## famh-136 – FAM161 homolog famh-136, Caenorhabditis elegans

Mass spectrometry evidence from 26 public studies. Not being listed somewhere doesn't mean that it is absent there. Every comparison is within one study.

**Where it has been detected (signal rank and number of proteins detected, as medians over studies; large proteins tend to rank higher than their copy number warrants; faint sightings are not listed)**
- L4 larva — rank 980 of 3800 (2 studies, 860 to 1100)
- whole animal — rank 1200 of 4700 (4 studies, 1100 to 2800)
- whole body — rank 1300 of 5100 (7 studies, 1100 to 2900)
- whole organism — rank 1100 of 3800 (7 studies, 280 to 2500)
- young adult — rank 1300 of 4900 (3 studies, 720 to 1600)
- dauer larva — rank 1200 of 3100 (1 study)
- adult worm — rank 960 of 2100 (1 study)
- larva — rank 1200 of 3300 (1 study)
- gonad — rank 1100 of 2500 (1 study)
- intestine — rank 1100 of 2100 (1 study)
- gravid adult — rank 2300 of 3400 (1 study)

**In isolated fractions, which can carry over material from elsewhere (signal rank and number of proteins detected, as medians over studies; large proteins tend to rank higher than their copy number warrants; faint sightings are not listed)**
- L4 larva, mitochondria — rank 1300 of 5900 (1 study)
- whole-animal lysate, soluble fraction — rank 1100 of 4000 (1 study)

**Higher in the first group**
- day 5 vs day 1 of adulthood, wild type [whole adult C. elegans worms]: 1.8x (n=4)

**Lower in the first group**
- adult day 5 vs adult day 1 [single whole adult Caenorhabditis elegans worms]: 2x (n=11)